Chlamydomonas reinhardtii YPTC6, Ras-related protein YPTC6

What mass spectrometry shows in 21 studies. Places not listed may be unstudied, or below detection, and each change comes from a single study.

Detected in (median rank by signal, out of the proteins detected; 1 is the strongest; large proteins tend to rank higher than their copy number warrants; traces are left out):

* cultured cells	rank 700 of 2600 (17 studies, middle half 610 to 850)

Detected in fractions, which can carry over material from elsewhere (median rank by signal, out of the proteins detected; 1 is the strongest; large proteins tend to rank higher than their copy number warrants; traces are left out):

* cultured cells, lipid droplets	rank 81 of 390 (1 study)
* thylakoids, BN-PAGE gel region	rank 240 of 820 (1 study)
* cultured cells, thylakoid membranes	rank 330 of 1300 (1 study)
* cultured cells, membranes	rank 410 of 1800 (1 study)
* cultured cells, thylakoids	rank 640 of 2200 (1 study)